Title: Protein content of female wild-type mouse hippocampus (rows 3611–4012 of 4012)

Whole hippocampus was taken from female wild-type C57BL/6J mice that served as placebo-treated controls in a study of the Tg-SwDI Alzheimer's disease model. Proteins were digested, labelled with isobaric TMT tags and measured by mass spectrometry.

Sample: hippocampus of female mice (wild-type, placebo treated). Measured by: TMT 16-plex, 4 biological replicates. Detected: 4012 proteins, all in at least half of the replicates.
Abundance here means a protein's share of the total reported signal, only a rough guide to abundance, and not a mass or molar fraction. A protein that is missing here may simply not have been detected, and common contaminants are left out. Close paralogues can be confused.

Autophagy-related protein 101 (Atg101): 4.7 ppm; GMP reductase 2 (Gmpr2): 4.7 ppm; Single-stranded DNA-binding protein, mitochondrial (Ssbp1): 4.7 ppm; Neuron navigator 1 (Nav1): 4.7 ppm; F-box-like/WD repeat-containing protein TBL1XR1 (Tbl1xr1): 4.7 ppm; Copine-8 (Cpne8): 4.7 ppm; Riboflavin kinase (Rfk): 4.6 ppm; Guanylate cyclase soluble subunit alpha-1 (Gucy1a1): 4.6 ppm; WASH complex subunit 2 (Washc2): 4.6 ppm; Serine/threonine-protein kinase STK11 (Stk11): 4.6 ppm; Zinc finger CCCH domain-containing protein 15 (Zc3h15): 4.6 ppm; Microtubule-associated serine/threonine-protein kinase 1 (Mast1): 4.6 ppm; Acireductone dioxygenase (Adi1): 4.5 ppm; Distal membrane-arm assembly complex protein 2 (Dmac2): 4.5 ppm; Serine/threonine-protein kinase 4 (Stk4): 4.5 ppm.
Large ribosomal subunit protein uL15m (Mrpl15): 4.5 ppm; Nuclear pore complex protein Nup50 (Nup50): 4.5 ppm; BRISC complex subunit Abraxas 2 (Abraxas2): 4.5 ppm; Netrin receptor DCC (Dcc): 4.5 ppm; Rho family-interacting cell polarization regulator 1 (Ripor1): 4.5 ppm; Guanine nucleotide-binding protein subunit alpha-14 (Gna14): 4.5 ppm; Ras-related protein Rab-22A (Rab22a): 4.5 ppm; Cytoplasmic dynein 2 heavy chain 1 (Dync2h1): 4.5 ppm; Inward rectifier potassium channel 4 (Kcnj4): 4.4 ppm; Cystathionine beta-synthase (Cbs): 4.4 ppm; Metastasis-associated protein MTA2 (Mta2): 4.4 ppm; Ragulator complex protein LAMTOR5 (Lamtor5): 4.3 ppm; DNA-directed RNA polymerase II subunit RPB1 (Polr2a): 4.3 ppm; Heterogeneous nuclear ribonucleoprotein U-like protein 1 (Hnrnpul1): 4.3 ppm; Cleavage stimulation factor subunit 1 (Cstf1): 4.3 ppm.
Rho guanine nucleotide exchange factor 28 (Arhgef28): 4.3 ppm; Integrator complex assembly factor WDR73 (Wdr73): 4.3 ppm; Microtubule cross-linking factor 2 (Mtcl2): 4.3 ppm; Mapk-regulated corepressor-interacting protein 1 (Mcrip1): 4.3 ppm; Ras-related protein Rab-3D (Rab3d): 4.3 ppm; Asparaginyl-tRNA synthetase (Nars2): 4.3 ppm; Iron-sulfur cluster assembly 1 homolog, mitochondrial (Isca1): 4.3 ppm; Endoplasmic reticulum aminopeptidase 1 (Erap1): 4.2 ppm; Ubiquitin carboxyl-terminal hydrolase 12 (Usp12): 4.2 ppm; Immunity-related GTPase family Q protein (Irgq): 4.2 ppm; Sodium channel protein type 8 subunit alpha (Scn8a): 4.2 ppm; Protein SERAC1 (Serac1): 4.2 ppm; Sodium/myo-inositol cotransporter (Slc5a3): 4.2 ppm; H-2 class I histocompatibility antigen, Q10 alpha chain (H2-Q10): 4.2 ppm; DnaJ homolog subfamily B member 2 (Dnajb2): 4.1 ppm.
Arsenite methyltransferase (As3mt): 4.1 ppm; 2-oxoisovalerate dehydrogenase subunit beta, mitochondrial (Bckdhb): 4.1 ppm; Leucine-rich repeat flightless-interacting protein 1 (Lrrfip1): 4.1 ppm; Cytochrome P450 7B1 (Cyp7b1): 4.1 ppm; THO complex subunit 2 (Thoc2): 4.1 ppm; Beta-1,3-glucosyltransferase (B3glct): 4.1 ppm; Alpha-1-antitrypsin 1-4 (Serpina1d): 4.1 ppm; Small ribosomal subunit protein uS2m (Mrps2): 4.1 ppm; Tubulin-specific chaperone C (Tbcc): 4 ppm; BUB3-interacting and GLEBS motif-containing protein ZNF207 (Znf207): 4 ppm; Transmembrane protein 87A (Tmem87a): 4 ppm; A-type voltage-gated potassium channel KCND3 (Kcnd3): 4 ppm; Somatotropin (Gh1): 4 ppm; SLIT and NTRK-like protein 2 (Slitrk2): 4 ppm; VPS10 domain-containing receptor SorCS2 (Sorcs2): 4 ppm.
Signal transducer and transcription activator 6 (Stat6): 4 ppm; Rapamycin-insensitive companion of mTOR (Rictor): 4 ppm; Regulation of nuclear pre-mRNA domain-containing protein 1A (Rprd1a): 4 ppm; Protein PRRC2C (Prrc2c): 4 ppm; Vesicle-associated membrane protein 3 (Vamp3): 3.9 ppm; Spectrin alpha chain, erythrocytic 1 (Spta1): 3.9 ppm; Protein HTATIP2 (Htatip2): 3.9 ppm; Glucose-fructose oxidoreductase domain-containing protein 1 (Gfod1): 3.9 ppm; Vitronectin (Vtn): 3.9 ppm; Small ribosomal subunit protein uS15m (Mrps15): 3.9 ppm; Sterol-4-alpha-carboxylate 3-dehydrogenase, decarboxylating (Nsdhl): 3.9 ppm; ELAV-like protein 4 (Elavl4): 3.9 ppm; Ribosomal protein S6 kinase alpha-1 (Rps6ka1): 3.9 ppm; ADP-ribosylation factor GTPase-activating protein 2 (Arfgap2): 3.9 ppm; Paired amphipathic helix protein Sin3a (Sin3a): 3.9 ppm.
Adhesion G protein-coupled receptor B2 (Adgrb2): 3.8 ppm; Vacuolar fusion protein MON1 homolog B (Mon1b): 3.8 ppm; Tetratricopeptide repeat protein 19, mitochondrial (Ttc19): 3.8 ppm; Perilipin-3 (Plin3): 3.8 ppm; Ryanodine receptor 3 (Ryr3): 3.8 ppm; Ephrin-B1 (Efnb1): 3.8 ppm; V-type proton ATPase 116 kDa subunit a 2 (Atp6v0a2): 3.8 ppm; F-box/LRR-repeat protein 20 (Fbxl20): 3.7 ppm; TBC1 domain family member 1 (Tbc1d1): 3.7 ppm; Cation-independent mannose-6-phosphate receptor (Igf2r): 3.7 ppm; Calcium-responsive transactivator (Ss18l1): 3.7 ppm; Glutamate receptor ionotropic, kainate 3 (Grik3): 3.7 ppm; Inositol hexakisphosphate and diphosphoinositol-pentakisphosphate kinase 1 (Ppip5k1): 3.7 ppm; Cell division cycle protein 16 homolog (Cdc16): 3.7 ppm; TBC1 domain family member 10A (Tbc1d10a): 3.7 ppm.
Importin-11 (Ipo11): 3.7 ppm; Mitogen-activated protein kinase 4 (Mapk4): 3.7 ppm; Regulator of chromosome condensation (Rcc1): 3.7 ppm; Fas apoptotic inhibitory molecule 1 (Faim): 3.7 ppm; WAS/WASL-interacting protein family member 2 (Wipf2): 3.6 ppm; Dynein axonemal light chain 4 (Dnal4): 3.6 ppm; Janus kinase and microtubule-interacting protein 1 (Jakmip1): 3.6 ppm; Gamma-aminobutyric acid receptor subunit alpha-5 (Gabra5): 3.6 ppm; Peroxisomal biogenesis factor 19 (Pex19): 3.6 ppm; SH3 domain-binding protein 1 (Sh3bp1): 3.6 ppm; Double-strand-break repair protein rad21 homolog (Rad21): 3.6 ppm; Ubiquitin-conjugating enzyme E2 D1 (Ube2d1): 3.6 ppm; Alpha-parvin (Parva): 3.6 ppm; Anoctamin-8 (Ano8): 3.6 ppm; Synaptosomal-associated protein 23 (Snap23): 3.6 ppm.
Autotaxin (Enpp2): 3.6 ppm; Exosome RNA helicase MTR4 (Mtrex): 3.5 ppm; Beta-galactosidase (Glb1): 3.5 ppm; Peroxisomal membrane protein 11B (Pex11b): 3.5 ppm; IQ calmodulin-binding motif-containing protein 1 (Iqcb1): 3.5 ppm; Protein kinase C and casein kinase II substrate protein 3 (Pacsin3): 3.5 ppm; ADP-dependent glucokinase (Adpgk): 3.5 ppm; Serine/arginine repetitive matrix protein 2 (Srrm2): 3.5 ppm; Cytohesin-1 (Cyth1): 3.5 ppm; Immunoglobulin superfamily member 3 (Igsf3): 3.5 ppm; Protein DOP1B (Dop1b): 3.5 ppm; Casein kinase I isoform gamma-1 (Csnk1g1): 3.5 ppm; Stonin-2 (Ston2): 3.5 ppm; Glutamate receptor ionotropic, NMDA 2D (Grin2d): 3.5 ppm; DNA-directed RNA polymerase, mitochondrial (Polrmt): 3.4 ppm.
AT-rich interactive domain-containing protein 1A (Arid1a): 3.4 ppm; Arpin (Arpin): 3.4 ppm; SWI/SNF-related matrix-associated actin-dependent regulator of chromatin subfamily A member 2 (Smarca2): 3.4 ppm; Neuroligin 4-like (Nlgn4l): 3.4 ppm; EH domain-containing protein 2 (Ehd2): 3.4 ppm; Protein scribble homolog (Scrib): 3.4 ppm; Galactokinase (Galk1): 3.4 ppm; Putative peptidyl-tRNA hydrolase PTRHD1 (Ptrhd1): 3.4 ppm; Dystrophin-related protein 2 (Drp2): 3.4 ppm; Ganglioside GM2 activator (Gm2a): 3.4 ppm; G protein-activated inward rectifier potassium channel 1 (Kcnj3): 3.3 ppm; RRP12-like protein (Rrp12): 3.3 ppm; Phosphatidylinositol 3-kinase regulatory subunit beta (Pik3r2): 3.3 ppm; Thioredoxin domain-containing protein 9 (Txndc9): 3.3 ppm; Apoptosis regulator BAX (Bax): 3.3 ppm.
Fermitin family homolog 3 (Fermt3): 3.3 ppm; Ribosome biogenesis protein BRX1 homolog (Brix1): 3.3 ppm; Pyridoxine-5'-phosphate oxidase (Pnpo): 3.2 ppm; E3 ubiquitin-protein ligase RNF25 (Rnf25): 3.2 ppm; Dolichyl-phosphate beta-glucosyltransferase (Alg5): 3.2 ppm; Serine dehydratase-like (Sdsl): 3.2 ppm; Large ribosomal subunit protein uL13m (Mrpl13): 3.2 ppm; Lysophosphatidic acid phosphatase type 6 (Acp6): 3.2 ppm; Phospholipid-transporting ATPase IB (Atp8a2): 3.2 ppm; SNW domain-containing protein 1 (Snw1): 3.2 ppm; Cadherin-11 (Cdh11): 3.2 ppm; Zinc finger CCCH domain-containing protein 14 (Zc3h14): 3.2 ppm; Metastasis-associated protein MTA1 (Mta1): 3.1 ppm; Scrapie-responsive protein 1 (Scrg1): 3.1 ppm; Type II inositol 3,4-bisphosphate 4-phosphatase (Inpp4b): 3.1 ppm.
Transmembrane protein 214 (Tmem214): 3.1 ppm; Dual specificity tyrosine-phosphorylation-regulated kinase 1B (Dyrk1b): 3.1 ppm; 7-methylguanosine phosphate-specific 5'-nucleotidase (Nt5c3b): 3.1 ppm; Ras-related protein Rab-26 (Rab26): 3.1 ppm; Ankyrin repeat domain-containing protein 13A (Ankrd13a): 3.1 ppm; Nucleoporin NUP188 (Nup188): 3 ppm; Replication protein A 14 kDa subunit (Rpa3): 3 ppm; Spermatogenesis-associated protein 13 (Spata13): 3 ppm; ER membrane protein complex subunit 2 (Emc2): 3 ppm; Upstream-binding protein 1 (Ubp1): 3 ppm; Phospholipid-transporting ATPase ABCA1 (Abca1): 3 ppm; Dickkopf-related protein 3 (Dkk3): 3 ppm; Integrator complex subunit 5 (Ints5): 3 ppm; Bone morphogenetic protein receptor type-2 (Bmpr2): 2.9 ppm; Reelin (Reln): 2.9 ppm.
Large ribosomal subunit protein bL9m (Mrpl9): 2.9 ppm; Translation initiation factor eIF2B subunit beta (Eif2b2): 2.9 ppm; Protein RCC2 (Rcc2): 2.8 ppm; Small nuclear ribonucleoprotein Sm D1 (Snrpd1): 2.8 ppm; Epithelial discoidin domain-containing receptor 1 (Ddr1): 2.8 ppm; Sec1 family domain-containing protein 2 (Scfd2): 2.8 ppm; Alpha-ketoglutarate-dependent dioxygenase FTO (Fto): 2.8 ppm; Nucleoporin p58/p45 (Nup58): 2.8 ppm; Ubiquitin carboxyl-terminal hydrolase 30 (Usp30): 2.8 ppm; Deoxynucleoside triphosphate triphosphohydrolase SAMHD1 (Samhd1): 2.8 ppm; Coiled-coil domain-containing protein 85C (Ccdc85c): 2.8 ppm; Polyadenylate-binding protein-interacting protein 1 (Paip1): 2.8 ppm; Adhesion G-protein coupled receptor V1 (Adgrv1): 2.8 ppm; Opioid growth factor receptor-like protein 1 (Ogfrl1): 2.7 ppm; Testis-expressed protein 10 (Tex10): 2.7 ppm.
Conserved oligomeric Golgi complex subunit 2 (Cog2): 2.7 ppm; Seizure protein 6 (Sez6): 2.7 ppm; Aspartate beta-hydroxylase domain-containing protein 1 (Asphd1): 2.7 ppm; Ectopic P granules protein 5 homolog (Epg5): 2.7 ppm; Transmembrane protein 201 (Tmem201): 2.7 ppm; Mini-chromosome maintenance complex-binding protein (Mcmbp): 2.7 ppm; RING finger protein 112 (Rnf112): 2.7 ppm; Caveolin-1 (Cav1): 2.7 ppm; Nuclear receptor-interacting protein 2 (Nrip2): 2.7 ppm; OTU domain-containing protein 4 (Otud4): 2.7 ppm; BET1 homolog (Bet1): 2.7 ppm; Corrinoid adenosyltransferase MMAB (Mmab): 2.6 ppm; Beta-2-syntrophin (Sntb2): 2.6 ppm; Cation channel sperm-associated auxiliary subunit delta (Catsperd): 2.6 ppm; Double zinc ribbon and ankyrin repeat-containing protein 1 (Dzank1): 2.6 ppm.
Ankyrin repeat domain-containing protein 13D (Ankrd13d): 2.6 ppm; Centromere/kinetochore protein zw10 homolog (Zw10): 2.6 ppm; Tyrosine-protein kinase receptor TYRO3 (Tyro3): 2.6 ppm; Kelch-like ECH-associated protein 1 (Keap1): 2.6 ppm; Actin-related protein 2/3 complex subunit 1B (Arpc1b): 2.6 ppm; Lysosomal Pro-X carboxypeptidase (Prcp): 2.5 ppm; Leucine-rich repeat-containing protein 20 (Lrrc20): 2.5 ppm; Ribosomal protein S6 kinase alpha-3 (Rps6ka3): 2.5 ppm; DDB1- and CUL4-associated factor 8 (Dcaf8): 2.5 ppm; SWI/SNF-related matrix-associated actin-dependent regulator of chromatin subfamily A member 1 (Smarca1): 2.5 ppm; Desmin (Des): 2.5 ppm; Mitogen-activated protein kinase kinase kinase kinase 5 (Map4k5): 2.5 ppm; Persulfide dioxygenase ETHE1, mitochondrial (Ethe1): 2.5 ppm; Zinc finger and BTB domain-containing protein 18 (Zbtb18): 2.5 ppm; CCR4-NOT transcription complex subunit 11 (Cnot11): 2.5 ppm.
CD151 antigen (Cd151): 2.5 ppm; Unconventional myosin-IXa (Myo9a): 2.5 ppm; Symplekin (Sympk): 2.5 ppm; Protein FAM234A (Fam234a): 2.5 ppm; Protein tweety homolog 2 (Ttyh2): 2.5 ppm; Phosphatidylethanolamine-binding protein 2 (Pbp2): 2.5 ppm; Tyrosine-protein kinase HCK (Hck): 2.4 ppm; Up-regulator of cell proliferation (Urgcp): 2.4 ppm; Vang-like protein 2 (Vangl2): 2.4 ppm; Transcription elongation factor A protein 1 (Tcea1): 2.4 ppm; Cytochrome P450 2D26 (Cyp2d26): 2.4 ppm; Poly [ADP-ribose] polymerase tankyrase-1 (Tnks): 2.4 ppm; Nuclear pore complex protein Nup85 (Nup85): 2.4 ppm; Peptidyl-glycine alpha-amidating monooxygenase (Pam): 2.4 ppm; Protein LSM14 homolog A (Lsm14a): 2.3 ppm.
Charged multivesicular body protein 5 (Chmp5): 2.3 ppm; Serine/threonine-protein phosphatase 6 regulatory subunit 1 (Ppp6r1): 2.3 ppm; Reticulon-4 receptor-like 1 (Rtn4rl1): 2.3 ppm; Alpha-1B-glycoprotein (A1bg): 2.3 ppm; AP-1 complex subunit sigma-1A (Ap1s1): 2.3 ppm; Epidermal growth factor receptor kinase substrate 8 (Eps8): 2.3 ppm; L-aminoadipate-semialdehyde dehydrogenase-phosphopantetheinyl transferase (Aasdhppt): 2.3 ppm; Gamma-aminobutyric acid receptor subunit beta-2 (Gabrb2): 2.3 ppm; Zinc phosphodiesterase ELAC protein 2 (Elac2): 2.3 ppm; Melanoma-associated antigen D1 (Maged1): 2.3 ppm; Protein GOLM2 (Golm2): 2.3 ppm; Oxysterol-binding protein-related protein 6 (Osbpl6): 2.2 ppm; DENN domain-containing protein 1A (Dennd1a): 2.2 ppm; N-acetylglucosamine-6-sulfatase (Gns): 2.2 ppm; Aromatic-L-amino-acid decarboxylase (Ddc): 2.2 ppm.
Protein FAM234B (Fam234b): 2.2 ppm; Membrane-associated guanylate kinase, WW and PDZ domain-containing protein 1 (Magi1): 2.2 ppm; Bifunctional polynucleotide phosphatase/kinase (Pnkp): 2.2 ppm; Kinesin light chain 4 (Klc4): 2.2 ppm; Solute carrier family 22 member 23 (Slc22a23): 2.2 ppm; Tissue factor (F3): 2.1 ppm; LysM and putative peptidoglycan-binding domain-containing protein 2 (Lysmd2): 2.1 ppm; Glypican-5 (Gpc5): 2.1 ppm; Selenoprotein M (Selenom): 2.1 ppm; Gamma-glutamylaminecyclotransferase (Ggact): 2.1 ppm; H/ACA ribonucleoprotein complex subunit 1 (Gar1): 2.1 ppm; Reticulon-4 receptor (Rtn4r): 2.1 ppm; Alpha-1-antitrypsin 1-5 (Serpina1e): 2.1 ppm; Solute carrier family 25 member 32 (Slc25a32): 2.1 ppm; Hexokinase-3 (Hk3): 2.1 ppm.
Macrosialin (Cd68): 2.1 ppm; Muscleblind-like protein 1 (Mbnl1): 2.1 ppm; PAX3- and PAX7-binding protein 1 (Paxbp1): 2.1 ppm; NEDD8-conjugating enzyme UBE2F (Ube2f): 2.1 ppm; CAP-Gly domain-containing linker protein 3 (Clip3): 2.1 ppm; YTH domain-containing family protein 3 (Ythdf3): 2 ppm; Lysophosphatidylcholine acyltransferase 1 (Lpcat1): 2 ppm; Ubiquitin-like protein 5 (Ubl5): 2 ppm; CAAX prenyl protease 1 homolog (Zmpste24): 2 ppm; Phospholipase D1 (Pld1): 2 ppm; Semaphorin-4A (Sema4a): 2 ppm; Protein Hikeshi (Hikeshi): 2 ppm; Protein phosphatase 1B (Ppm1b): 2 ppm; LIM and senescent cell antigen-like-containing domain protein 1 (Lims1): 2 ppm; Serine/threonine-protein kinase 38-like (Stk38l): 2 ppm.
Nuclear autoantigenic sperm protein (Nasp): 2 ppm; Arf-GAP with GTPase, ANK repeat and PH domain-containing protein 1 (Agap1): 2 ppm; Mitochondrial adenyl nucleotide antiporter SLC25A24 (Slc25a24): 2 ppm; Shootin-1 (Shtn1): 2 ppm; Anaphase-promoting complex subunit 5 (Anapc5): 2 ppm; Galactosylgalactosylxylosylprotein 3-beta-glucuronosyltransferase 3 (B3gat3): 2 ppm; DCN1-like protein 2 (Dcun1d2): 1.9 ppm; Metabotropic glutamate receptor 4 (Grm4): 1.9 ppm; Nuclear protein localization protein 4 homolog (Nploc4): 1.9 ppm; Immunity-related GTPase family M protein 1 (Irgm1): 1.9 ppm; Tubulointerstitial nephritis antigen-like (Tinagl1): 1.9 ppm; Brain-enriched guanylate kinase-associated protein (Begain): 1.9 ppm; Solute carrier family 15 member 2 (Slc15a2): 1.9 ppm; Filamin-C (Flnc): 1.9 ppm; Prostaglandin F2 receptor negative regulator (Ptgfrn): 1.9 ppm.
Thymocyte nuclear protein 1 (Thyn1): 1.9 ppm; Transmembrane and coiled-coil domains protein 1 (Tmcc1): 1.9 ppm; Importin-8 (Ipo8): 1.9 ppm; Synaptic vesicle 2-related protein (Svop): 1.9 ppm; Probable ATP-dependent RNA helicase DDX46 (Ddx46): 1.8 ppm; Protein FAM13C (Fam13c): 1.8 ppm; Nucleotidyltransferase MB21D2 (Mb21d2): 1.8 ppm; NADH dehydrogenase [ubiquinone] 1 alpha subcomplex assembly factor 3 (Ndufaf3): 1.8 ppm; Spermatid perinuclear RNA-binding protein (Strbp): 1.8 ppm; WASH complex subunit 3 (Washc3): 1.8 ppm; NHS-like protein 2 (Nhsl2): 1.8 ppm; Caveolae-associated protein 3 (Cavin3): 1.8 ppm; Anaphase-promoting complex subunit 4 (Anapc4): 1.8 ppm; Lysine-specific histone demethylase 1A (Kdm1a): 1.8 ppm; 5'-deoxynucleotidase HDDC2 (Hddc2): 1.8 ppm.
Fractalkine (Cx3cl1): 1.8 ppm; Protein adenylyltransferase SelO, mitochondrial (Selenoo): 1.8 ppm; UDP-N-acetylhexosamine pyrophosphorylase (Uap1): 1.8 ppm; Host cell factor 1 (Hcfc1): 1.8 ppm; Nuclear factor 1 X-type (Nfix): 1.7 ppm; Probable aminopeptidase NPEPL1 (Npepl1): 1.7 ppm; Ectoderm-neural cortex protein 1 (Enc1): 1.7 ppm; CDGSH iron-sulfur domain-containing protein 2 (Cisd2): 1.7 ppm; Stromal cell-derived factor 2 (Sdf2): 1.7 ppm; Lysosomal acid glucosylceramidase (Gba1): 1.7 ppm; Nuclear pore membrane glycoprotein 210 (Nup210): 1.7 ppm; Mitochondrial antiviral-signaling protein (Mavs): 1.7 ppm; Signal transducing adapter molecule 2 (Stam2): 1.7 ppm; Peroxisomal targeting signal 1 receptor (Pex5): 1.7 ppm; Rho guanine nucleotide exchange factor 1 (Arhgef1): 1.6 ppm.
Phospholipid phosphatase-related protein type 3 (Plppr3): 1.6 ppm; Protein OS-9 (Os9): 1.6 ppm; Methylmalonic aciduria type A homolog, mitochondrial (Mmaa): 1.6 ppm; Bis(5'-adenosyl)-triphosphatase (Fhit): 1.6 ppm; Gasdermin-E (Gsdme): 1.6 ppm; Small glutamine-rich tetratricopeptide repeat-containing protein beta (Sgtb): 1.6 ppm; SURP and G-patch domain-containing protein 2 (Sugp2): 1.6 ppm; Actin, alpha skeletal muscle (Acta1): 1.6 ppm; E3 ubiquitin-protein ligase LRSAM1 (Lrsam1): 1.6 ppm; Translation factor Guf1, mitochondrial (Guf1): 1.6 ppm; TBC1 domain family member 22A (Tbc1d22a): 1.5 ppm; ADP-ribosylation factor-like protein 15 (Arl15): 1.5 ppm; Nuclear distribution protein nudE-like 1 (Ndel1): 1.5 ppm; SWI/SNF-related matrix-associated actin-dependent regulator of chromatin subfamily A member 4 (Smarca4): 1.5 ppm; BTB/POZ domain-containing adapter for CUL3-mediated RhoA degradation protein 3 (Kctd10): 1.5 ppm.
Keratin, type II cytoskeletal 8 (Krt8): 1.5 ppm; Elongator complex protein 6 (Elp6): 1.5 ppm; Prostate tumor-overexpressed gene 1 protein homolog (Ptov1): 1.5 ppm; Isochorismatase domain-containing protein 1 (Isoc1): 1.5 ppm; Protein transport protein Sec61 subunit alpha isoform 2 (Sec61a2): 1.5 ppm; Glycine amidinotransferase, mitochondrial (Gatm): 1.4 ppm; BRISC and BRCA1-A complex member 1 (Babam1): 1.4 ppm; Peroxisomal acyl-coenzyme A oxidase 3 (Acox3): 1.4 ppm; Phospholipase ABHD3 (Abhd3): 1.4 ppm; Unconventional myosin-Ib (Myo1b): 1.4 ppm; Glutathione S-transferase theta-1 (Gstt1): 1.4 ppm; TBC1 domain family member 13 (Tbc1d13): 1.4 ppm; Phosphatidylinositol 4-phosphate 5-kinase type-1 alpha (Pip5k1a): 1.4 ppm; Ribonuclease H2 subunit A (Rnaseh2a): 1.4 ppm; Transmembrane protein 132A (Tmem132a): 1.4 ppm.
Rho guanine nucleotide exchange factor TIAM2 (Tiam2): 1.3 ppm; Tyrosine-protein kinase BAZ1B (Baz1b): 1.3 ppm; Nuclear receptor coactivator 7 (Ncoa7): 1.3 ppm; Probable proline--tRNA ligase, mitochondrial (Pars2): 1.3 ppm; Serine/threonine-protein kinase PRP4 homolog (Prp4k): 1.3 ppm; Protein argonaute-1 (Ago1): 1.3 ppm; Myotubularin-related protein 12 (Mtmr12): 1.3 ppm; YTH domain-containing family protein 2 (Ythdf2): 1.2 ppm; RNA binding protein fox-1 homolog 3 (Rbfox3): 1.2 ppm; Protein disulfide isomerase Creld1 (Creld1): 1.2 ppm; Mitoguardin 2 (Miga2): 1.2 ppm; Phospholipid transfer protein (Pltp): 1.2 ppm; Ras-related protein R-Ras2 (Rras2): 1.2 ppm; Polypeptide N-acetylgalactosaminyltransferase 17 (Galnt17): 1.2 ppm; Mth938 domain-containing protein (Aamdc): 1.2 ppm.
RAS guanyl-releasing protein 1 (Rasgrp1): 1.2 ppm; Peptidyl-tRNA hydrolase 2, mitochondrial (Ptrh2): 1.2 ppm; Kinase non-catalytic C-lobe domain-containing protein 1 (Kndc1): 1.1 ppm; Interferon-induced protein with tetratricopeptide repeats 3 (Ifit3): 1.1 ppm; Pericentriolar material 1 protein (Pcm1): 1.1 ppm; Protein unc-119 homolog A (Unc119): 1.1 ppm; Solute carrier family 23 member 2 (Slc23a2): 1.1 ppm; Retinol dehydrogenase 13 (Rdh13): 1.1 ppm; Protein CLEC16A (Clec16a): 1.1 ppm; Prostaglandin G/H synthase 1 (Ptgs1): 1.1 ppm; Ubiquitin-associated domain-containing protein 1 (Ubac1): 1 ppm; A-kinase anchor protein 8-like (Akap8l): 1 ppm; Adenomatous polyposis coli protein 2 (Apc2): 0.99 ppm; Myocardin-related transcription factor B (Mrtfb): 0.98 ppm; Protein cereblon (Crbn): 0.98 ppm.
Ribosome-releasing factor 2, mitochondrial (Gfm2): 0.98 ppm; Leucine-rich repeat-containing protein 4 (Lrrc4): 0.97 ppm; SNF-related serine/threonine-protein kinase (Snrk): 0.96 ppm; Alpha-2-HS-glycoprotein (Ahsg): 0.94 ppm; Mitochondrial potassium channel (Ccdc51): 0.94 ppm; Cytoplasmic polyadenylation element-binding protein 2 (Cpeb2): 0.93 ppm; Protein Njmu-R1 (Q9CYI0): 0.92 ppm; Serine/threonine-protein phosphatase 6 regulatory ankyrin repeat subunit A (Ankrd28): 0.92 ppm; Deoxyhypusine synthase (Dhps): 0.88 ppm; Cleavage and polyadenylation specificity factor subunit 7 (Cpsf7): 0.87 ppm; Glutamate receptor ionotropic, kainate 2 (Grik2): 0.87 ppm; Protein yippee-like 5 (Ypel5): 0.86 ppm; Calcium-transporting ATPase type 2C member 1 (Atp2c1): 0.85 ppm; Na(+)/H(+) exchange regulatory cofactor NHE-RF2 (Nherf2): 0.84 ppm; Low affinity immunoglobulin gamma Fc region receptor II (Fcgr2): 0.83 ppm.
Tubulin beta-1 chain (Tubb1): 0.83 ppm; ATPase WRNIP1 (Wrnip1): 0.83 ppm; Serine/threonine-protein kinase LMTK2 (Lmtk2): 0.8 ppm; Zinc finger FYVE domain-containing protein 26 (Zfyve26): 0.8 ppm; Translocation protein SEC62 (Sec62): 0.79 ppm; Leucine zipper protein 1 (Luzp1): 0.78 ppm; Leucine-rich repeat transmembrane neuronal protein 3 (Lrrtm3): 0.78 ppm; Secernin-2 (Scrn2): 0.77 ppm; Sperm-associated antigen 7 (Spag7): 0.77 ppm; SRSF protein kinase 1 (Srpk1): 0.76 ppm; Diacylglycerol lipase-beta (Daglb): 0.73 ppm; DNA repair endonuclease XPF (Ercc4): 0.62 ppm.